**Arabidopsis thaliana rof1 rof2 double mutant versus wild-type seedlings after heat acclimation**

ROF1 (FKBP62) and ROF2 (FKBP65) are related FK506-binding peptidyl-prolyl isomerases that work with HSP90 during the acquisition of thermotolerance. Whole seedlings lacking both proteins and wild-type seedlings were grown for 3 days at 22 °C and then held at 37 °C for 4.5 h to induce heat acclimation.

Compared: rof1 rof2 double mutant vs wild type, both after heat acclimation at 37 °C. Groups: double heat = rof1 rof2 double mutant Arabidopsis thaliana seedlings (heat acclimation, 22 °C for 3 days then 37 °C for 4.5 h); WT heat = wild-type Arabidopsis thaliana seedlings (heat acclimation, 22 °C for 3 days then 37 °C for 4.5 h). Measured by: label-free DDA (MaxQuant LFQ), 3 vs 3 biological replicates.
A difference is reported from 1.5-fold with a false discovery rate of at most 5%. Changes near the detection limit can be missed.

Of 2098 proteins tested, 24 were higher and 40 lower in “double heat” than in “WT heat”.

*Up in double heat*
* ATTI2 Defensin-like protein 193	12x, 3/3 agree
* ATTI7 Defensin-like protein 192	7.4x, 2/2 agree
* MUD21.2 AT5g66780/MUD21_2	7.1x, 3/3 agree
* THI1 Thiamine thiazole synthase, chloroplastic	5.8x, 3/3 agree
* ATS3 Embryo-specific protein ATS3	5.6x, 3/3 agree
* AT2S4 2S seed storage protein 4	5.2x, 3/3 agree
* APA2 Aspartic proteinase A2	4.4x, 3/3 agree
* AT2S3 2S seed storage protein 3	4.4x, 3/3 agree
* At2g28490 Vicilin-like seed storage protein At2g28490	3.5x, 3/3 agree
* At2g18540 Vicilin-like seed storage protein At2g18540	3.4x, 3/3 agree
* PAP85 Vicilin-like seed storage protein At3g22640	3.1x, 3/3 agree
* CSD1 Superoxide dismutase [Cu-Zn] 1	2.9x, 3/3 agree
* TIM10 Mitochondrial import inner membrane translocase subunit TIM10	2.7x, 3/3 agree
* GWD3 Phosphoglucan, water dikinase, chloroplastic	2.6x, 3/3 agree
* KIN2 Stress-induced protein KIN2	2.6x, 3/3 agree
* ATJ2 Chaperone protein dnaJ 2	2.5x, 3/3 agree
* RPP2A Large ribosomal subunit protein P2z	2.5x, 3/3 agree
* LTP2 Non-specific lipid-transfer protein 2	2.5x, 3/3 agree
* SCP2 Sterol carrier protein 2	1.8x, 3/3 agree
* MOJ9.20 Eukaryotic aspartyl protease family protein	1.8x, 3/3 agree
* HDT3 Histone deacetylase HDT3	1.8x, 3/3 agree
* RHM1 Trifunctional UDP-glucose 4,6-dehydratase/UDP-4-keto-6-deoxy-D-glucose 3,5-epimerase/UDP-4-keto-L-rhamnose-reductase RHM1	1.8x, 3/3 agree
* CDC48A Cell division control protein 48 homolog A	1.7x, 3/3 agree
* HSP90-3 Heat shock protein 90-3	1.6x, 3/3 agree

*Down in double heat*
* FKBP65 Peptidyl-prolyl cis-trans isomerase FKBP65	44x, 3/3 agree
* FKBP62 Peptidyl-prolyl cis-trans isomerase FKBP62	32x, 2/2 agree
* F9D12.8 F9D12.8 protein	7.9x, 3/3 agree
* ASN1 Asparagine synthetase [glutamine-hydrolyzing] 1	6.3x, 3/3 agree
* PATL1 Patellin-1	4.8x, 3/3 agree
* DVR Divinyl chlorophyllide a 8-vinyl-reductase, chloroplastic	4.5x, 3/3 agree
* SCPL20 Serine carboxypeptidase-like 20	4x, 2/2 agree
* THA1 Low-specificity L-threonine aldolase 1	4x, 3/3 agree
* LHCB2.1/LHCB2.2/LHCB2.4 Chlorophyll a-b binding protein 2.1, chloroplastic	3.7x, 3/3 agree
* GCP1 Germination-specific cysteine protease 1	3.5x, 3/3 agree
* MRH10.13 HAD superfamily, subfamily IIIB acid phosphatase	3.4x, 3/3 agree
* PHOT1 Phototropin-1	3.2x, 3/3 agree
* XTH24 Xyloglucan endotransglucosylase/hydrolase protein 24	3.2x, 3/3 agree
* DSI-1VOC Dessication-induced 1VOC superfamily protein	3.1x, 3/3 agree
* MCCA Methylcrotonoyl-CoA carboxylase subunit alpha, mitochondrial	3.1x, 3/3 agree
* DL4250W At4g16450	3.1x, 2/2 agree
* PIP2-2 Aquaporin PIP2-2	3x, 3/3 agree
* SBP2 Selenium-binding protein 2	2.8x, 3/3 agree
* At5g01300 PEBP (Phosphatidylethanolamine-binding protein) family protein	2.6x, 3/3 agree
* BXL1 Beta-D-xylosidase 1	2.6x, 3/3 agree
* CINV1 Alkaline/neutral invertase CINV1	2.5x, 3/3 agree
* At2g30930 Expressed protein	2.4x, 3/3 agree
* CWINV1 Beta-fructofuranosidase, insoluble isoenzyme CWINV1	2.3x, 3/3 agree
* RH39 DEAD-box ATP-dependent RNA helicase 39	2.3x, 3/3 agree
* At3g20820 Leucine-rich repeat (LRR) family protein	2.2x, 3/3 agree
* OVA6 Proline--tRNA ligase, chloroplastic/mitochondrial	2.2x, 3/3 agree
* PER69 Peroxidase 69	2.2x, 3/3 agree
* VTE1 Tocopherol cyclase, chloroplastic	2.1x, 3/3 agree
* At5g16590 Probable inactive receptor kinase At5g16590	2.1x, 3/3 agree
* EMB86 Alanine--tRNA ligase, chloroplastic/mitochondrial	2.1x, 3/3 agree
* GER3 Germin-like protein subfamily 3 member 3	2.1x, 3/3 agree
* SCPL34 Serine carboxypeptidase-like 34	2x, 3/3 agree
* ALDH7B4 Aldehyde dehydrogenase family 7 member B4	2x, 3/3 agree
* BFRUCT3 Acid beta-fructofuranosidase 3, vacuolar	1.9x, 3/3 agree
* MTHFR2 Methylenetetrahydrofolate reductase (NADH) 2	1.8x, 3/3 agree
* PME3 Pectinesterase/pectinesterase inhibitor 3	1.8x, 3/3 agree
* TGG1 Myrosinase 1	1.8x, 3/3 agree
* STIC2 Nucleoid-associated protein At2g24020, chloroplastic	1.7x, 3/3 agree
* At1g60710 Probable aldo-keto reductase 4	1.7x, 3/3 agree
* At5g14590 Isocitrate dehydrogenase [NADP], chloroplastic/mitochondrial	1.7x, 3/3 agree

FKBP65 and FKBP62 are roughly 44- and 32-fold lower, which confirms the double mutation. Chaperones HSP90-3 and the DnaJ protein ATJ2, together with CDC48A, are modestly higher, while Patellin-1 and a light-harvesting LHCB2 protein are lower. Several seed storage proteins are also higher, and these may reflect seed reserves remaining in young seedlings rather than the heat response.